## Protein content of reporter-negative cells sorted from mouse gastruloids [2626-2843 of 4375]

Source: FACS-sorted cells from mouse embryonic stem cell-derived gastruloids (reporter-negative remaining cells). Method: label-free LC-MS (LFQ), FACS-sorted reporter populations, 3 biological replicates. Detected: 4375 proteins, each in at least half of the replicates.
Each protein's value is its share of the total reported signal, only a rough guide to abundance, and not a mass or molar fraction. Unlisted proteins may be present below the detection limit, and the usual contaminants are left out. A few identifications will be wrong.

  Polr3a – DNA-directed RNA polymerase	24 ppm
  Fbxo30 – F-box only protein 30	24 ppm
  Atad2 – ATPase family AAA domain-containing protein 2	24 ppm
  Aars2 – Alanine--tRNA ligase, mitochondrial	24 ppm
  Trir – Telomerase RNA component interacting RNase	24 ppm
  Ccdc12 – Coiled-coil domain-containing protein 12	24 ppm
  Itsn1 – Intersectin-1	24 ppm
  Srsf4 – Serine/arginine-rich splicing factor 4	24 ppm
  Wdr4 – tRNA (guanine-N(7)-)-methyltransferase non-catalytic subunit WDR4	24 ppm
  Gabarapl2 – Gamma-aminobutyric acid receptor-associated protein-like 2	24 ppm
  Virma – Protein virilizer homolog	24 ppm
  Lamtor1 – Ragulator complex protein LAMTOR1	24 ppm
  Vti1b – Vesicle transport through interaction with t-SNAREs homolog 1B	24 ppm
  Dlgap5 – Disks large-associated protein 5	24 ppm
  Gstz1 – Maleylacetoacetate isomerase	24 ppm
  Isg20l2 – Interferon-stimulated 20 kDa exonuclease-like 2	24 ppm
  Ppp2r5c – Serine/threonine-protein phosphatase 2A 56 kDa regulatory subunit gamma isoform	24 ppm
  Ints8 – Integrator complex subunit 8	24 ppm
  Qtrt2 – Queuine tRNA-ribosyltransferase accessory subunit 2	24 ppm
  Mettl3 – N(6)-adenosine-methyltransferase catalytic subunit METTL3	24 ppm
  Lsm14b – Protein LSM14 homolog B	23 ppm
  Psmg3 – Proteasome assembly chaperone 3	23 ppm
  Vkorc1l1 – Vitamin K epoxide reductase complex subunit 1-like protein 1	23 ppm
  Dus3l – tRNA-dihydrouridine(47) synthase [NAD(P)(+)]-like	23 ppm
  Ints5 – Integrator complex subunit 5	23 ppm
  Mrpl58 – Large ribosomal subunit protein mL62	23 ppm
  Gfpt1 – Glutamine--fructose-6-phosphate aminotransferase [isomerizing] 1	23 ppm
  Arfgef1 – Brefeldin A-inhibited guanine nucleotide-exchange protein 1	23 ppm
  Dpm1 – Dolichol-phosphate mannosyltransferase subunit 1	23 ppm
  Ppm1a – Protein phosphatase 1A	23 ppm
  Git1 – ARF GTPase-activating protein GIT1	23 ppm
  Gfm2 – Ribosome-releasing factor 2, mitochondrial	23 ppm
  P3h1 – Prolyl 3-hydroxylase 1	23 ppm
  Hspb1 – Heat shock protein beta-1	23 ppm
  Stk4 – Serine/threonine-protein kinase 4	23 ppm
  Elmo1 – Engulfment and cell motility protein 1	23 ppm
  Sap30bp – SAP30-binding protein	23 ppm
  Msmo1 – Methylsterol monooxygenase 1	23 ppm
  Cpped1 – Serine/threonine-protein phosphatase CPPED1	23 ppm, seen in 2 of 3
  Vps51 – Vacuolar protein sorting-associated protein 51 homolog	23 ppm
  Kdm5b – Lysine-specific demethylase 5B	23 ppm
  Src – Proto-oncogene tyrosine-protein kinase Src	23 ppm
  Acbd3 – Golgi resident protein GCP60	23 ppm
  Htt – Huntingtin	23 ppm
  Acadsb – Short/branched chain specific acyl-CoA dehydrogenase, mitochondrial	23 ppm
  Fcf1 – rRNA-processing protein FCF1 homolog	23 ppm
  Chd1l – Chromodomain-helicase-DNA-binding protein 1-like	23 ppm
  Sugp1 – SURP and G-patch domain-containing protein 1	23 ppm
  Cryzl1 – Quinone oxidoreductase-like protein 1	23 ppm
  Ndufs4 – NADH dehydrogenase [ubiquinone] iron-sulfur protein 4, mitochondrial	23 ppm
  Cisd1 – CDGSH iron-sulfur domain-containing protein 1	23 ppm
  Mob1a – MOB kinase activator 1A	23 ppm
  Tcaf1 – TRPM8 channel-associated factor 1	23 ppm
  Arhgef1 – Rho guanine nucleotide exchange factor 1	23 ppm
  Arih1 – E3 ubiquitin-protein ligase ARIH1	23 ppm
  Slc25a10 – Mitochondrial dicarboxylate carrier	23 ppm
  Tyw1 – S-adenosyl-L-methionine-dependent tRNA 4-demethylwyosine synthase TYW1	23 ppm
  Pacs1 – Phosphofurin acidic cluster sorting protein 1	23 ppm
  Tarbp2 – RISC-loading complex subunit TARBP2	23 ppm
  Mmut – Methylmalonyl-CoA mutase, mitochondrial	23 ppm
  Nek9 – Serine/threonine-protein kinase Nek9	23 ppm
  Polr3c – DNA-directed RNA polymerase III subunit RPC3	23 ppm
  Map3k20 – Mitogen-activated protein kinase kinase kinase 20	22 ppm
  Cggbp1 – CGG triplet repeat-binding protein 1	22 ppm
  Yy1 – Transcriptional repressor protein YY1	22 ppm
  Poglut1 – Protein O-glucosyltransferase 1	22 ppm
  Mfn1 – MKIAA4032 protein	22 ppm
  Ndufb9 – NADH dehydrogenase [ubiquinone] 1 beta subcomplex subunit 9	22 ppm
  Pole3 – DNA polymerase epsilon subunit 3	22 ppm
  Dhx40 – Probable ATP-dependent RNA helicase DHX40	22 ppm
  Suv39h1 – Histone-lysine N-methyltransferase SUV39H1	22 ppm
  Chmp1a – Charged multivesicular body protein 1a	22 ppm
  Supv3l1 – ATP-dependent RNA helicase SUPV3L1, mitochondrial	22 ppm
  Rragc – Ras-related GTP-binding protein C	22 ppm
  Strn3 – Striatin-3	22 ppm
  Mrps18b – Small ribosomal subunit protein mS40	22 ppm
  Kri1 – Protein KRI1 homolog	22 ppm
  Lin28b – Protein lin-28 homolog B	22 ppm
  Rai14 – Ankycorbin	22 ppm
  Ttf2 – Transcription termination factor 2	22 ppm
  Trip10 – Cdc42-interacting protein 4	22 ppm
  Rpf1 – Ribosome production factor 1	22 ppm
  Camk2g – Calcium/calmodulin-dependent protein kinase type II subunit gamma	22 ppm
  Lcmt1 – Leucine carboxyl methyltransferase 1	22 ppm
  Csrp1 – Cysteine and glycine-rich protein 1	22 ppm
  Adprs – ADP-ribosylhydrolase ARH3	22 ppm
  Atg4b – Cysteine protease ATG4B	22 ppm
  Mrpl38 – Large ribosomal subunit protein mL38	22 ppm
  Tor1aip1 – Torsin-1A-interacting protein 1	22 ppm
  Ampd2 – AMP deaminase 2	22 ppm
  Rps6ka1 – Ribosomal protein S6 kinase alpha-1	22 ppm
  Pip4p2 – Type 2 phosphatidylinositol 4,5-bisphosphate 4-phosphatase	22 ppm
  Kdm5c – Lysine-specific demethylase 5C	22 ppm
  Ankhd1 – Ankyrin repeat and KH domain containing 1	22 ppm
  Top3b – DNA topoisomerase 3-beta-1	22 ppm
  Lgalsl – Galectin-related protein	22 ppm
  Ints6 – Integrator complex subunit 6	22 ppm
  Dhrs13 – Dehydrogenase/reductase SDR family member 13	22 ppm
  Mrpl45 – Large ribosomal subunit protein mL45	22 ppm
  Lage3 – EKC/KEOPS complex subunit Lage3	22 ppm
  Gins2 – DNA replication complex GINS protein PSF2	22 ppm
  Trmt5 – tRNA (guanine(37)-N(1))-methyltransferase	22 ppm
  Ftsj1 – tRNA (cytidine(32)/guanosine(34)-2'-O)-methyltransferase	22 ppm
  Dis3l2 – DIS3-like exonuclease 2	22 ppm
  Haus7 – HAUS augmin-like complex subunit 7	22 ppm
  Glrx5 – Glutaredoxin-related protein 5, mitochondrial	22 ppm
  Stam – Signal transducing adapter molecule 1	22 ppm
  Eri1 – 3'-5' exoribonuclease 1	22 ppm
  Pdcd2 – Programmed cell death protein 2	22 ppm
  Nepro – Nucleolus and neural progenitor protein	22 ppm
  Rbbp6 – E3 ubiquitin-protein ligase RBBP6	22 ppm
  Lztfl1 – Leucine zipper transcription factor-like protein 1	21 ppm
  Trmt61a – tRNA (adenine(58)-N(1))-methyltransferase catalytic subunit TRMT61A	21 ppm
  Gipc1 – PDZ domain-containing protein GIPC1	21 ppm
  Hmmr – Hyaluronan mediated motility receptor	21 ppm
  Ccdc22 – Coiled-coil domain-containing protein 22	21 ppm
  Rprd2 – Regulation of nuclear pre-mRNA domain-containing protein 2	21 ppm
  Czib – CXXC motif containing zinc binding protein	21 ppm
  Spin1 – Spindlin-1	21 ppm
  Hint2 – Adenosine 5'-monophosphoramidase HINT2	21 ppm
  Pmf1 – Polyamine-modulated factor 1	21 ppm
  Pphln1 – Periphilin-1	21 ppm
  Yap1 – Transcriptional coactivator YAP1	21 ppm
  Gatd3 – Glutamine amidotransferase-like class 1 domain-containing protein 3, mitochondrial	21 ppm
  Cul4a – Cullin-4A	21 ppm
  Pdia5 – Protein disulfide-isomerase A5	21 ppm
  Ssbp3 – Single-stranded DNA-binding protein 3	21 ppm
  Dhdh – Trans-1,2-dihydrobenzene-1,2-diol dehydrogenase	21 ppm
  Naa30 – N-alpha-acetyltransferase 30	21 ppm
  Galk2 – N-acetylgalactosamine kinase	21 ppm
  Ankle2 – Ankyrin repeat and LEM domain-containing protein 2	21 ppm
  Slc25a20 – Mitochondrial carnitine/acylcarnitine carrier protein	21 ppm
  Baiap2 – BAR/IMD domain-containing adapter protein 2	21 ppm
  Sap130 – Histone deacetylase complex subunit SAP130	21 ppm
  Polr1g – DNA-directed RNA polymerase I subunit RPA34	21 ppm
  Mettl13 – eEF1A lysine and N-terminal methyltransferase	21 ppm
  Mycbp – c-Myc-binding protein	21 ppm
  Glmn – Glomulin	21 ppm
  Oxa1l – Mitochondrial inner membrane protein OXA1L	21 ppm
  Dnajc17 – DnaJ homolog subfamily C member 17	21 ppm
  Yif1b – Protein YIF1B	21 ppm
  Dnajc19 – Mitochondrial import inner membrane translocase subunit TIM14	21 ppm
  Gng2 – Guanine nucleotide-binding protein G(I)/G(S)/G(O) subunit gamma-2	21 ppm
  Cwf19l2 – CWF19-like protein 2	21 ppm
  Tubgcp3 – Gamma-tubulin complex component 3	21 ppm
  FAM120A – Constitutive coactivator of PPAR-gamma-like protein 1	21 ppm
  Dck – Deoxycytidine kinase	21 ppm
  Rabgap1 – Rab GTPase-activating protein 1	21 ppm
  Mrps17 – Small ribosomal subunit protein uS17m	21 ppm
  Tbc1d17 – TBC1 domain family member 17	21 ppm
  Dars2 – Aspartate--tRNA ligase, mitochondrial	21 ppm
  Arhgap35 – Rho GTPase-activating protein 35	21 ppm
  Gns – N-acetylglucosamine-6-sulfatase	21 ppm
  Plbd2 – Putative phospholipase B-like 2	21 ppm
  Ndufb11 – NADH dehydrogenase [ubiquinone] 1 beta subcomplex subunit 11, mitochondrial	21 ppm, seen in 2 of 3
  Isy1 – Pre-mRNA-splicing factor ISY1 homolog	21 ppm
  Znf280d – Zinc finger protein 280D	21 ppm
  Mri1 – Methylthioribose-1-phosphate isomerase	21 ppm
  Ctsz – Cathepsin Z	21 ppm
  Mapre2 – Microtubule-associated protein RP/EB family member 2	21 ppm
  Minpp1 – Multiple inositol polyphosphate phosphatase 1	21 ppm
  Smc6 – Structural maintenance of chromosomes protein 6	21 ppm
  Flot2 – Flotillin-2	21 ppm
  Mrpl20 – Large ribosomal subunit protein bL20m	21 ppm
  Dnaja3 – DnaJ homolog subfamily A member 3, mitochondrial	21 ppm
  Arid2 – AT-rich interactive domain-containing protein 2	21 ppm
  Tia1 – Cytotoxic granule associated RNA binding protein TIA1	21 ppm
  Ppcs – Phosphopantothenate--cysteine ligase	21 ppm
  Matn2 – Matrilin-2	21 ppm, seen in 2 of 3
  Mon2 – Protein MON2 homolog	21 ppm
  Rab5b – Ras-related protein Rab-5B	20 ppm
  Haus4 – HAUS augmin-like complex subunit 4	20 ppm
  DSCC1 – Sister chromatid cohesion protein DCC1	20 ppm
  Rraga – Ras-related GTP-binding protein A	20 ppm
  Dock11 – Dedicator of cytokinesis protein 11	20 ppm
  Hmgn2 – Non-histone chromosomal protein HMG-17	20 ppm
  Arfip1 – Arfaptin-1	20 ppm
  Gmppb – Mannose-1-phosphate guanylyltransferase catalytic subunit beta	20 ppm
  Tmem126a – Transmembrane protein 126A	20 ppm
  Ilk – Scaffold protein ILK	20 ppm
  Tmem209 – Transmembrane protein 209	20 ppm
  Fabp7 – Fatty acid-binding protein, brain	20 ppm
  Csnk1d – Casein kinase I isoform delta	20 ppm
  Clcc1 – Chloride channel CLIC-like protein 1	20 ppm
  Hspbap1 – HSPB1-associated protein 1	20 ppm
  Srek1 – Splicing regulatory glutamine/lysine-rich protein 1	20 ppm
  Mff – Mitochondrial fission factor	20 ppm
  Tpp1 – Tripeptidyl-peptidase 1	20 ppm
  Abraxas2 – BRISC complex subunit Abraxas 2	20 ppm
  Riok1 – Serine/threonine-protein kinase RIO1	20 ppm
  Rras2 – Ras-related protein R-Ras2	20 ppm
  Acyp1 – Acylphosphatase-1	20 ppm
  Sh3glb1 – Endophilin-B1	20 ppm
  Chmp1b1/Chmp1b2 – Charged multivesicular body protein 1B1	20 ppm
  Ttn – Titin	20 ppm, seen in 2 of 3
  Wasl – Actin nucleation-promoting factor WASL	20 ppm
  Esyt1 – Extended synaptotagmin-1	20 ppm
  Phf3 – PHD finger protein 3	20 ppm
  Prpf38b – Pre-mRNA-splicing factor 38B	20 ppm
  Dynlt1 – Dynein light chain Tctex-type 1	20 ppm
  Ubr2 – E3 ubiquitin-protein ligase UBR2	20 ppm
  Spart – Spartin	20 ppm
  Hdac3 – Histone deacetylase 3	20 ppm
  Gltp – Glycolipid transfer protein	20 ppm
  Creld2 – Protein disulfide isomerase Creld2	20 ppm
  Ndufb5 – NADH dehydrogenase [ubiquinone] 1 beta subcomplex subunit 5, mitochondrial	20 ppm
  Tox4 – TOX high mobility group box family member 4	20 ppm
  Map7d1 – MAP7 domain-containing protein 1	20 ppm
  Ubxn4 – UBX domain-containing protein 4	20 ppm
  Tkfc – Triokinase/FMN cyclase	20 ppm
  Ppip5k2 – Inositol hexakisphosphate and diphosphoinositol-pentakisphosphate kinase 2	20 ppm
  Cds2 – Phosphatidate cytidylyltransferase 2	20 ppm
  Rab3gap2 – Rab3 GTPase-activating protein non-catalytic subunit	20 ppm
  Slc27a4 – Long-chain fatty acid transport protein 4	20 ppm
  Sh3glb2 – Endophilin-B2	20 ppm
  Igf2r – Cation-independent mannose-6-phosphate receptor	20 ppm
  Rnaseh2c – Ribonuclease H2 subunit C	20 ppm
  Hdhd2 – Haloacid dehalogenase-like hydrolase domain-containing protein 2	20 ppm